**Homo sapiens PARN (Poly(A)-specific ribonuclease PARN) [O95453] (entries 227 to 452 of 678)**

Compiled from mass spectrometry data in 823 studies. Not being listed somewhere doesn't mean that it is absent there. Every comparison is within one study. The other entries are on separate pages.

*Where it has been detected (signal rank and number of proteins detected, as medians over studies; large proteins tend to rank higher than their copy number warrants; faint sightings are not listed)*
DLD-1 cells  rank 1900 of 4200 (8 studies, middle half 1800 to 2500)
KBM-7 cells  rank 2500 of 7500 (1 study)
293T cells (Homo sapiens with Severe acute respiratory syndrome coronavirus 2)  rank 2500 of 7600 (1 study)
T cells  rank 2000 of 4600 (4 studies, 1700 to 3500)
293T cells  rank 2600 of 7600 (1 study)
HT-1080 cells  rank 2100 of 5000 (5 studies, 1400 to 2600)
SCC13 cells  rank 1900 of 4400 (1 study)
UT-7 cells  rank 2300 of 5900 (1 study)
HEK293T cells  rank 2200 of 5800 (35 studies, middle half 1700 to 2700)
monocyte-derived mature dendritic cells (Homo sapiens with Human alphaherpesvirus 1)  rank 1900 of 3900 (1 study)
kidney tubular epithelial cells  rank 2900 of 9200 (1 study)
dermal microvascular endothelial cells  rank 2400 of 6700 (2 studies, 2000 to 2900)
MCF-7 cells  rank 2200 of 5600 (24 studies, middle half 1700 to 2600)
OVCAR-3 cells  rank 2800 of 8700 (2 studies, 2600 to 3000)
iPSC-derived macrophages  rank 2500 of 7200 (2 studies, 2100 to 3000)
SCaBER cells  rank 2200 of 5400 (1 study)
MV4-11 cells  rank 2400 of 6300 (6 studies, 1600 to 3100)
UM-UC-3 cells  rank 2200 of 5200 (1 study)
Hep3B2.1-7 cells  rank 2500 of 6600 (1 study)
JHOC-5 cells  rank 2500 of 6900 (2 studies, 2200 to 2800)
SUP-T1 cells  rank 1700 of 3100 (1 study)
U1 cells (Homo sapiens with Human immunodeficiency virus 1)  rank 2400 of 6400 (1 study)
PNT1A cells  rank 2200 of 5300 (1 study)
SW48 cells  rank 1800 of 3400 (1 study)
colon cancer cells  rank 2400 of 6100 (1 study)
MD55A3 cells  rank 2700 of 7700 (1 study)
NCH82 cells  rank 1600 of 2600 (1 study)
pericytes  rank 2500 of 6500 (1 study)
SET-2 cells  rank 2400 of 5900 (1 study)
DKFZ-BT66 cells  rank 2300 of 5700 (1 study)
UPMM3 cells  rank 1700 of 3200 (1 study)
HSC-6 cells  rank 1800 of 3200 (1 study)
cancer cell lines  rank 2600 of 6900 (2 studies, 1900 to 3200)
IGROV1 cells  rank 2200 of 5200 (1 study)
U2OS cells  rank 2500 of 6400 (13 studies, middle half 2100 to 2600)
KARPAS-45 cells  rank 1800 of 3400 (1 study)
2102Ep cells  rank 1800 of 3200 (1 study)
HCCLM3 cells  rank 2400 of 5800 (1 study)
U937 cells  rank 2300 of 5400 (6 studies, 2000 to 2600)
A549 cells (Homo sapiens with Severe acute respiratory syndrome coronavirus 2)  rank 2000 of 4100 (4 studies, 1500 to 2200)
fibroblasts (Homo sapiens with human cytomegalovirus)  rank 2500 of 6600 (1 study)
skeletal muscle  rank 2200 of 5100 (1 study)
LS174T cells  rank 2200 of 4700 (2 studies, 2100 to 2200)
H1792 cells  rank 1700 of 2900 (1 study)
HCC1937 cells  rank 2000 of 4100 (1 study)
MM6 cells  rank 2400 of 5900 (1 study)
HEL92.1.7 cells  rank 2400 of 5800 (1 study)
SF188 cells  rank 1700 of 2800 (1 study)
lung microvascular endothelial cells  rank 2100 of 4600 (1 study)
HFFF2 cells (Homo sapiens with Human betaherpesvirus 5)  rank 2600 of 6800 (1 study)
NT2-D1 cells  rank 2200 of 4800 (1 study)
breast  rank 2400 of 5900 (1 study)
Huh7 cells (Homo sapiens with Severe acute respiratory syndrome coronavirus 2)  rank 2400 of 5900 (2 studies, 2300 to 2500)
articular chondrocytes  rank 2700 of 7200 (1 study)
DAOY cells  rank 2500 of 5900 (2 studies, 1600 to 3300)
ES-2 cells  rank 2200 of 4800 (1 study)
fibroblasts  rank 2700 of 7000 (4 studies, 860 to 3200)
HPNE cells  rank 2300 of 4900 (1 study)
induced regulatory T cells  rank 1900 of 3500 (1 study)
H441 cells  rank 2800 of 7600 (3 studies, 2000 to 3300)
colorectal cancer organoids  rank 2600 of 6300 (2 studies, 1400 to 3700)
MOLT-16 cells  rank 1900 of 3400 (1 study)
neural stem cells  rank 2900 of 8400 (2 studies, 2900 to 3000)
THP-1 cells  rank 2500 of 5900 (13 studies, middle half 2100 to 2700)
HCT-15 cells  rank 2500 of 5900 (2 studies, 650 to 4300)
NCI-H1975 cells  rank 2900 of 7900 (1 study)
coronary artery smooth muscle cells  rank 1900 of 3400 (1 study)
head and neck squamous cell carcinoma tumor  rank 3100 of 9200 (1 study)
OE33 cells  rank 2400 of 5500 (1 study)
KCNR cells  rank 3000 of 8700 (1 study)
SW480 cells  rank 2700 of 6900 (7 studies, 1300 to 4000)
PC-3 cells  rank 2800 of 7200 (6 studies, 1000 to 3200)
trophoblast stem cells  rank 2400 of 5200 (2 studies, 2200 to 2500)
HepAD38 cells  rank 2200 of 4400 (1 study)
AGS cells  rank 2400 of 5300 (3 studies, 2200 to 3400)
SH-SY5Y cells  rank 2800 of 7500 (11 studies, middle half 2100 to 3200)
HFFF-TERT fibroblasts (Homo sapiens with human cytomegalovirus)  rank 2500 of 5800 (1 study)
BLM cells  rank 2900 of 7700 (1 study)
SK-N-SH cells (Homo sapiens with Severe acute respiratory syndrome coronavirus 2)  rank 2200 of 4600 (1 study)
PEO1 cells  rank 2600 of 6300 (1 study)
451Lu cells  rank 2100 of 4000 (1 study)
MDA-MB-231 cells  rank 2500 of 5900 (19 studies, middle half 2200 to 3000)
P12-ICHIKAWA cells  rank 1900 of 3300 (1 study)
cholangiocytes  rank 2900 of 7500 (1 study)
iPSC-derived endothelial cells  rank 2700 of 6700 (1 study)
C3A cells  rank 1900 of 3400 (1 study)
CCRF-CEM cells  rank 2000 of 3600 (1 study)
iPSC-derived neuronal cells  rank 2900 of 7600 (1 study)
colorectal tumor  rank 3000 of 8000 (2 studies, 2300 to 3700)
neural progenitor cells  rank 2800 of 7300 (3 studies, 2500 to 3400)
KM12C cells  rank 2700 of 6800 (1 study)
PC-3 and PC-3M cells  rank 1700 of 2600 (1 study)
liver sinusoidal endothelial cells  rank 2800 of 6800 (1 study)
valve interstitial cells  rank 2900 of 7600 (1 study)
patient-derived tumoroids  rank 2700 of 6600 (1 study)
activated CD4+ T cells  rank 2000 of 3400 (1 study)
low-grade serous ovarian carcinoma cell lines  rank 2500 of 5500 (1 study)
PEER cells  rank 2000 of 3400 (1 study)
osteoblasts  rank 2900 of 7100 (1 study)
colon organoids  rank 2900 of 7500 (1 study)
NCI-H292 cells  rank 2600 of 6000 (1 study)
Mono-Mac-6 cells  rank 2600 of 6000 (1 study)
SK-N-SH cells  rank 2000 of 3300 (1 study)
germinal vesicle oocytes  rank 2700 of 6000 (1 study)
BJ-5ta cells  rank 2800 of 6400 (1 study)
pericytes (Homo sapiens with Human immunodeficiency virus 1 with Severe acute respiratory syndrome coronavirus 2)  rank 2800 of 6500 (1 study)
LPS141 cells  rank 3100 of 8200 (1 study)
HFF-1 cells  rank 2900 of 7200 (2 studies, 2400 to 3400)
Ewing sarcoma cells  rank 3000 of 7300 (1 study)
pancreatic neuroendocrine neoplasm  rank 2900 of 7000 (1 study)
pericytes (Homo sapiens with Severe acute respiratory syndrome coronavirus 2)  rank 2800 of 6500 (1 study)
pleura  rank 2600 of 5500 (1 study)
HBEC3-KT cells  rank 2400 of 4600 (1 study)
HFF-1 cells (Homo sapiens with Human betaherpesvirus 5)  rank 2500 of 5100 (1 study)
monocyte-derived mature dendritic cells (Homo sapiens with Human alphaherpesvirus 2)  rank 2200 of 3900 (1 study)
cancer-associated fibroblasts  rank 2900 of 6700 (2 studies, 2500 to 3200)
SW480 and SW620 cells  rank 2100 of 3700 (1 study)
SaOS-2 cells  rank 2900 of 7000 (1 study)
thymus  rank 1900 of 3100 (1 study)
TT cells  rank 3200 of 8100 (1 study)
iPSC-derived cardiomyocytes  rank 2800 of 6400 (4 studies, 1700 to 3700)
CD8+ T cells  rank 1900 of 2900 (1 study)
aortic endothelial cells  rank 3300 of 8600 (1 study)
astrocytes  rank 2600 of 5600 (1 study)
DKFZ-BT40 cells  rank 2700 of 5600 (1 study)
SK-N-SH cells (Homo sapiens with West Nile virus)  rank 2000 of 3200 (1 study)
iPSC-derived cardioids  rank 2400 of 4600 (1 study)
mammary xenograft tumor (Homo sapiens with Mus musculus)  rank 3200 of 8100 (1 study)
brain endothelial cells  rank 3300 of 8500 (1 study)
HPAF-II cells  rank 2500 of 4900 (1 study)
BT40 cells  rank 2500 of 4600 (1 study)
Capan-2 cells  rank 2500 of 4900 (1 study)
skin  rank 2500 of 4700 (2 studies, 1800 to 3200)
astrocytes (Homo sapiens with Severe acute respiratory syndrome coronavirus 2)  rank 2700 of 5600 (1 study)
hepatic stellate cells  rank 2900 of 6400 (1 study)
astrocytes (Homo sapiens with Human immunodeficiency virus 1 with Severe acute respiratory syndrome coronavirus 2)  rank 2700 of 5600 (1 study)
MDA-MB-415 cells  rank 2300 of 4000 (1 study)
podocytes  rank 2000 of 2900 (1 study)
HD-MB03 cells  rank 2400 of 4300 (2 studies, 1800 to 3000)
KG-1a cells  rank 2800 of 6000 (1 study)
RH36 cells  rank 2400 of 4300 (1 study)
mesangial cells  rank 3000 of 6800 (1 study)
HPB-ALL cells  rank 2100 of 3200 (1 study)
SiHa cells (Homo sapiens with Human papillomavirus type 16)  rank 2300 of 3900 (1 study)
epithelial cells  rank 2000 of 2900 (1 study)
lung tumor  rank 3000 of 6800 (2 studies, 2400 to 3700)
OV81.2 cells  rank 3100 of 7200 (1 study)
A2780 cells  rank 3200 of 7300 (3 studies, 2700 to 3200)
midbrain organoids  rank 2900 of 6300 (1 study)
IMR-90 cells  rank 3200 of 7500 (1 study)
U251 cells  rank 3100 of 6600 (2 studies, 2700 to 3400)
monocyte-derived macrophages  rank 2900 of 5900 (3 studies, 2300 to 3500)
pancreatic tumor  rank 3400 of 8200 (2 studies)
SK-N-SH cells (Homo sapiens with Japanese encephalitis virus)  rank 2100 of 3200 (1 study)
SCC-25 cells  rank 2100 of 3300 (1 study)
iPSC-derived microglia  rank 3100 of 6700 (2 studies, 2600 to 3600)
skin tumor  rank 3000 of 6500 (1 study)
HLE-B3 cells  rank 2600 of 4600 (1 study)
keratinocytes  rank 2600 of 4600 (2 studies, 2500 to 2600)
retinal pigment epithelium  rank 3200 of 7100 (1 study)
induced neurons  rank 3300 of 7600 (3 studies, 690 to 4500)
H1975 cells  rank 2100 of 3000 (1 study)
MDA-MB-468 cells  rank 3100 of 6700 (3 studies, 1400 to 3300)
BxPC-3 cells  rank 2200 of 3400 (2 studies)
HUVEC  rank 3100 of 6500 (5 studies, 2800 to 4300)
HEK293A cells  rank 2500 of 4400 (1 study)
induced hepatocytes  rank 2900 of 5900 (1 study)
COR-L24 cells  rank 3500 of 8500 (1 study)
SeAx cells  rank 2300 of 3500 (1 study)
peripheral blood leukemia cells  rank 2900 of 5600 (3 studies, 2700 to 2900)
lung endothelial cells  rank 3600 of 8500 (1 study)
VL-17A cells  rank 3000 of 6100 (1 study)
transplanted colon organoids  rank 2600 of 4700 (1 study)
HSB-2 cells  rank 2200 of 3300 (1 study)
SK-N-BE(2) cells (Homo sapiens with Human alphaherpesvirus 3)  rank 2900 of 5600 (1 study)
SK-N-BE(2) cells  rank 3200 of 6600 (2 studies, 2500 to 3800)
OVSAHO cells  rank 2800 of 5000 (1 study)
THP-1 macrophages  rank 2900 of 5500 (5 studies, 2400 to 3400)
liver endothelial cells  rank 3600 of 8400 (1 study)
LUHMES cells  rank 2700 of 4700 (2 studies, 2100 to 3300)
lung  rank 3700 of 8800 (3 studies, 3400 to 4500)
ALL-SIL cells  rank 2300 of 3300 (1 study)
iPSC-derived cardiomyocyte differentiation culture  rank 2600 of 4400 (1 study)
kidney endothelial cells  rank 3700 of 8500 (1 study)
MKL-1 cells (Homo sapiens with Merkel cell polyomavirus)  rank 2500 of 3900 (1 study)
NB1 cells  rank 3600 of 8300 (2 studies, 3300 to 3900)
PeTa cells  rank 2400 of 3700 (1 study)
WaGa cells (Homo sapiens with Merkel cell polyomavirus)  rank 2600 of 4200 (1 study)
LM3 cells  rank 2900 of 5300 (1 study)
N/TERT keratinocytes  rank 2700 of 4700 (1 study)
colon  rank 2700 of 4400 (4 studies, 1900 to 4300)
143B cells  rank 2700 of 4500 (1 study)
iPSC-derived astrocytes (Homo sapiens with JC polyomavirus)  rank 3500 of 7600 (1 study)
Kasumi-1 cells  rank 2700 of 4500 (3 studies, 2500 to 2700)
ovarian tumor  rank 3400 of 7300 (3 studies, 1500 to 3600)
Expi293F cells  rank 2300 of 3400 (1 study)
KGN cells  rank 2600 of 4100 (1 study)
pancreas  rank 3200 of 6200 (1 study)
tonsil  rank 2900 of 5000 (1 study)
NCI-H23 cells  rank 3200 of 6100 (2 studies, 2400 to 3900)
intracellular in epithelial cells (Pseudomonas aeruginosa with Homo sapiens)  rank 2600 of 4200 (1 study)
OKF6/TERT1 cells  rank 2600 of 4100 (1 study)
glioma stem cells  rank 3800 of 8500 (2 studies, 3700 to 3900)
thyroid gland  rank 2600 of 4000 (1 study)
double-positive cells  rank 3100 of 5800 (1 study)
myotubes  rank 2900 of 4800 (1 study)
luminal progenitor cells  rank 3200 of 5800 (1 study)
choroid plexus organoids  rank 3300 of 6300 (1 study)
SNU-387 cells  rank 3300 of 6300 (2 studies, 2800 to 3800)
BE(2)-C cells  rank 3600 of 7400 (1 study)
LOUCY cells  rank 2500 of 3600 (1 study)
SK-OV-3 cells  rank 2900 of 4900 (2 studies, 2600 to 3200)
CD34+ bone marrow cells  rank 2700 of 4100 (1 study)
breast tumor  rank 2900 of 4700 (4 studies, 2100 to 4200)
HEK293T cells (Homo sapiens with Severe acute respiratory syndrome coronavirus 2)  rank 3000 of 5200 (1 study)
cardiac endothelial cells  rank 3800 of 8400 (1 study)
skull bone marrow  rank 2800 of 4300 (1 study)
neurons  rank 3200 of 5800 (1 study)
metastatic pancreatic ductal adenocarcinoma tumor  rank 3500 of 7000 (1 study)
synovial membrane  rank 3500 of 7000 (1 study)
differentiated neural progenitor cells  rank 3200 of 5900 (1 study)
AC16 cells (Homo sapiens with Severe acute respiratory syndrome coronavirus 2)  rank 2800 of 4400 (1 study)
peripheral blood AML blasts  rank 3200 of 5500 (1 study)
A1847 cells  rank 2800 of 4400 (1 study)
blood outgrowth endothelial cells  rank 3900 of 8300 (1 study)
chronic lymphocytic leukemia cells  rank 2700 of 4000 (2 studies, 2700 to 2800)